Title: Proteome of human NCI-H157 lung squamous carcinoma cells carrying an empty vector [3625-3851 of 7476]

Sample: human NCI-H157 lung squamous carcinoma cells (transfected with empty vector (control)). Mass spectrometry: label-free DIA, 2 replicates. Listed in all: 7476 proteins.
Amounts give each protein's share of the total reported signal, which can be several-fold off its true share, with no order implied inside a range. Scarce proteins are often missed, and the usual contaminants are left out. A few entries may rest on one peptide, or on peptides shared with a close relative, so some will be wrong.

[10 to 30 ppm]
Malonate--CoA ligase ACSF3, mitochondrial (ACSF3); Disintegrin and metalloproteinase domain-containing protein 9 (ADAM9); A-kinase anchor protein 13 (AKAP13); Alpha-1,3/1,6-mannosyltransferase ALG2 (ALG2); Anaphase-promoting complex subunit 2 (ANAPC2); Ankyrin repeat and KH domain-containing protein 1 (ANKHD1); Ankyrin repeat and LEM domain-containing protein 2 (ANKLE2); tRNA endonuclease ANKZF1 (ANKZF1); Anoctamin-10 (ANO10).
AT-rich interactive domain-containing protein 3A (ARID3A); E3 ubiquitin-protein ligase ARIH2 (ARIH2); ADP-ribosylation factor-like protein 6-interacting protein 4 (ARL6IP4); Atlastin-2 (ATL2); Renin receptor (ATP6AP2); Aurora kinase A (AURKA); 2-oxoisovalerate dehydrogenase subunit alpha, mitochondrial (BCKDHA); Bcl-2-like protein 1 (BCL2L1); BolA-like protein 1 (BOLA1).
Ester hydrolase C11orf54 (C11orf54); Calcium-binding and coiled-coil domain-containing protein 1 (CALCOCO1); Calcium/calmodulin-dependent protein kinase type II subunit gamma (CAMK2G); Calpain-7 (CAPN7); Girdin (CCDC88A); Coiled-coil domain-containing protein 9 (CCDC9); Cyclin-L1 (CCNL1); Lymphocyte function-associated antigen 3 (CD58); Cell division cycle protein 20 homolog (CDC20).
Cell division cycle protein 23 homolog (CDC23); Anaphase-promoting complex subunit CDC26 (CDC26); Pre-mRNA-processing factor 17 (CDC40); Cdc42 effector protein 2 (CDC42EP2); Threonylcarbamoyladenosine tRNA methylthiotransferase (CDKAL1); CDKN2A-interacting protein (CDKN2AIP); Centrosomal protein 43 (CEP43); Centrosomal protein of 85 kDa (CEP85); Serine/threonine-protein kinase Chk1 (CHEK1).
Protein CIP2A (CIP2A); Protein canopy homolog 4 (CNPY4); Conserved oligomeric Golgi complex subunit 6 (COG6); Heme A synthase COX15 (COX15); Chondroitin sulfate proteoglycan 4 (CSPG4); Transcriptional repressor CTCF (CTCF); Catenin alpha-2 (CTNNA2); Dynactin subunit 4 (DCTN4); ATP-dependent RNA helicase DDX19B (DDX19B).
ATP-dependent DNA helicase DDX31 (DDX31); DEP domain-containing protein 7 (DEPDC7); Dehydrogenase/reductase SDR family member 4 (DHRS4); Disks large homolog 5 (DLG5); DnaJ homolog subfamily C member 13 (DNAJC13); 5-hydroxymethyl-dUMP N-hydrolase (DNPH1); Dedicator of cytokinesis protein 5 (DOCK5); Dolichyldiphosphatase 1 (DOLPP1); Dual specificity protein phosphatase 23 (DUSP23).
Dysferlin (DYSF); Engulfment and cell motility protein 2 (ELMO2); Elongin-A (ELOA); Elongator complex protein 2 (ELP2); Protein 4.1 (EPB41); Exostosin-2 (EXT2); Junctional adhesion molecule A (F11R); Protein FAM78B (FAM78B); Protein FAM98A (FAM98A).
F-box only protein 30 (FBXO30); F-box only protein 4 (FBXO4); F-BAR domain only protein 2 (FCHO2); Choline/ethanolamine transporter FLVCR1 (FLVCR1); Fos-related antigen 2 (FOSL2); FAD-dependent oxidoreductase domain-containing protein 1 (FOXRED1); Follistatin-related protein 3 (FSTL3); GRIP and coiled-coil domain-containing protein 2 (GCC2); GRB10-interacting GYF protein 1 (GIGYF1).
ARF GTPase-activating protein GIT2 (GIT2); Glutaredoxin-1 (GLRX); Glucocorticoid modulatory element-binding protein 2 (GMEB2); Guanine nucleotide-binding protein subunit alpha-11 (GNA11); Glucosamine 6-phosphate N-acetyltransferase (GNPNAT1); Golgin subfamily A member 4 (GOLGA4); Golgi phosphoprotein 3-like (GOLPH3L); GRIP1-associated protein 1 (GRIPAP1); Glutathione S-transferase theta-2 (GSTT2).
General transcription factor IIH subunit 2 (GTF2H2); Putative GTP-binding protein 6 (GTPBP6); HAUS augmin-like complex subunit 6 (HAUS6); Lymphoid-specific helicase (HELLS); Adenosine 5'-monophosphoramidase HINT3 (HINT3); Isocitrate dehydrogenase [NAD] subunit gamma, mitochondrial (IDH3G); Interferon-induced protein 44 (IFI44); Interferon-related developmental regulator 2 (IFRD2); Immunoglobulin superfamily member 8 (IGSF8).
Interferon-stimulated 20 kDa exonuclease-like 2 (ISG20L2); BTB/POZ domain-containing protein KCTD3 (KCTD3); Protein KRI1 homolog (KRI1); Protein KTI12 homolog (KTI12); Laminin subunit alpha-1 (LAMA1); Lysosomal cobalamin transport escort protein LMBD1 (LMBRD1); Leucyl-cystinyl aminopeptidase (LNPEP); Low-density lipoprotein receptor-related protein 8 (LRP8); Lysophospholipase-like protein 1 (LYPLAL1).
Protein max (MAX); Methyl-CpG-binding domain protein 2 (MBD2); Male-enhanced antigen 1 (MEA1); Mediator of RNA polymerase II transcription subunit 14 (MED14); Mediator of RNA polymerase II transcription subunit 15 (MED15); Mediator of RNA polymerase II transcription subunit 17 (MED17); Hepatocyte growth factor receptor (MET); tRNA (guanine-N(7)-)-methyltransferase (METTL1); RNA N(6)-adenosine-methyltransferase METTL16 (METTL16).
MIT domain-containing protein 1 (MITD1); Protein ENL (MLLT1); CDK-activating kinase assembly factor MAT1 (MNAT1); ATPase MORC2 (MORC2); Mortality factor 4-like protein 2 (MORF4L2); Large ribosomal subunit protein mL40 (MRPL40); Methylsterol monooxygenase 1 (MSMO1); Methionine-R-sulfoxide reductase B3 (MSRB3); NADH-ubiquinone oxidoreductase chain 4 (MT-ND4).
Mitochondrial ribosome-associated GTPase 1 (MTG1); Metaxin-2 (MTX2); Unconventional myosin-VI (MYO6); Neutrophil cytosol factor 2 (NCF2); Kinetochore protein NDC80 homolog (NDC80); NADH dehydrogenase [ubiquinone] 1 alpha subcomplex subunit 6 (NDUFA6); E3 ubiquitin-protein ligase NEDD4 (NEDD4); Nucleoside diphosphate kinase 6 (NME6); Nucleoplasmin-3 (NPM3).
Nuclear respiratory factor 1 (NRF1); NudC domain-containing protein 3 (NUDCD3); OCIA domain-containing protein 2 (OCIAD2); Origin recognition complex subunit 4 (ORC4); Oxysterol-binding protein-related protein 8 (OSBPL8); Oxidoreductase NAD-binding domain-containing protein 1 (OXNAD1); Protein PALS2 (PALS2); Protein mono-ADP-ribosyltransferase PARP12 (PARP12); PDZ and LIM domain protein 1 (PDLIM1).
Geranylgeranyl transferase type-1 subunit beta (PGGT1B); GPI-anchor transamidase component PIGS (PIGS); Phosphoinositide 3-kinase regulatory subunit 4 (PIK3R4); Cytoplasmic phosphatidylinositol transfer protein 1 (PITPNC1); Phospholipase A and acyltransferase 3 (PLAAT3); 1-phosphatidylinositol 4,5-bisphosphate phosphodiesterase beta-3 (PLCB3); Patatin-like phospholipase domain-containing protein 6 (PNPLA6); DNA-directed RNA polymerase III subunit RPC3 (POLR3C); DNA-directed RNA polymerase, mitochondrial (POLRMT).
Nuclear envelope pore membrane protein POM 121C (POM121C); Ribonucleases P/MRP protein subunit POP1 (POP1); Ribonuclease P protein subunit p29 (POP4); Peptidyl-prolyl cis-trans isomerase C (PPIC); Protein phosphatase 1A (PPM1A); Protoporphyrinogen oxidase (PPOX); Serine/threonine-protein phosphatase 2A 56 kDa regulatory subunit epsilon isoform (PPP2R5E); DNA primase large subunit (PRIM2); Trypsin-3 (PRSS3).
Phosphatidylglycerophosphatase and protein-tyrosine phosphatase 1 (PTPMT1); Tyrosine-protein phosphatase non-receptor type 12 (PTPN12); Peroxisomal membrane protein 2 (PXMP2); Pyrroline-5-carboxylate reductase 1, mitochondrial (PYCR1); Pyrroline-5-carboxylate reductase 3 (PYCR3); E3 ubiquitin-protein ligase RBBP6 (RBBP6); RNA-binding protein 27 (RBM27); RNA-binding protein 33 (RBM33); RNA-binding protein with multiple splicing (RBPMS).
Rho-related GTP-binding protein RhoC (RHOC); E3 ubiquitin-protein ligase RING1 (RING1); Serine/threonine-protein kinase RIO3 (RIOK3); Ribosomal protein S6 kinase alpha-1 (RPS6KA1); Retinoic acid receptor RXR-beta (RXRB); Serine--tRNA ligase, mitochondrial (SARS2); Secretory carrier-associated membrane protein 4 (SCAMP4); Sec1 family domain-containing protein 1 (SCFD1); Succinate dehydrogenase assembly factor 2, mitochondrial (SDHAF2).
Protein transport protein Sec24B (SEC24B); Selenoprotein H (SELENOH); NAD-dependent protein deacetylase sirtuin-1 (SIRT1); Superkiller complex protein 3 (SKIC3); Monocarboxylate transporter 2 (SLC16A7); Acetyl-coenzyme A transporter 1 (SLC33A1); Solute carrier family 35 member E1 (SLC35E1); Glucose-6-phosphate exchanger SLC37A4 (SLC37A4); Cystine/glutamate transporter (SLC7A11).
SWI/SNF-related matrix-associated actin-dependent regulator of chromatin subfamily D member 1 (SMARCD1); Smoothelin (SMTN); SNARE-associated protein Snapin (SNAPIN); Ankyrin repeat domain-containing protein SOWAHC (SOWAHC); Maspardin (SPG21); Double-stranded RNA-binding protein Staufen homolog 2 (STAU2); Striatin-interacting protein 1 (STRIP1); Syntaxin-10 (STX10); Pre-mRNA-splicing factor SYF2 (SYF2).
SUZ RNA-binding domain-containing (SZRD1); Transforming acidic coiled-coil-containing protein 2 (TACC2); TBC1 domain family member 2A (TBC1D2); TBC1 domain family member 9B (TBC1D9B); Tudor domain-containing protein 3 (TDRD3); Transcriptional enhancer factor TEF-1 (TEAD1); Testis-expressed protein 30 (TEX30); THO complex subunit 5 (THOC5); Fructose-2,6-bisphosphatase TIGAR (TIGAR).
Transmembrane protein 256 (TMEM256); Cell cycle control protein 50A (TMEM30A); TATA element modulatory factor (TMF1); TOX high mobility group box family member 4 (TOX4); Quinone oxidoreductase PIG3 (TP53I3); Trafficking protein particle complex subunit 4 (TRAPPC4); E3 ubiquitin-protein ligase TRIM65 (TRIM65); Tuberin (TSC2); tRNA-splicing endonuclease subunit Sen2 (TSEN2).
tRNA-splicing endonuclease subunit Sen54 (TSEN54); Tetratricopeptide repeat protein 33 (TTC33); Gamma-tubulin complex component 3 (TUBGCP3); Golgi apparatus membrane protein TVP23 homolog C (TVP23C); S-adenosyl-L-methionine-dependent tRNA 4-demethylwyosine synthase TYW1 (TYW1); UDP-N-acetylhexosamine pyrophosphorylase-like protein 1 (UAP1L1); Ubiquitin-like protein 7 (UBL7); E3 ubiquitin-protein ligase UBR1 (UBR1); Ubiquinol-cytochrome c reductase complex assembly factor 5 (UQCC5).
Nucleolar pre-ribosomal-associated protein 1 (URB1); Ubiquitin carboxyl-terminal hydrolase 19 (USP19); Vascular endothelial zinc finger 1 (VEZF1); Vacuole membrane protein 1 (VMP1); Vacuolar protein sorting-associated protein 51 homolog (VPS51); WAS/WASL-interacting protein family member 2 (WIPF2); Protein KIBRA (WWC1); Xyloside xylosyltransferase 1 (XXYLT1); Zinc finger CCCH domain-containing protein 4 (ZC3H4).
Zinc finger MYM-type protein 4 (ZMYM4); Zinc finger HIT domain-containing protein 2 (ZNHIT2).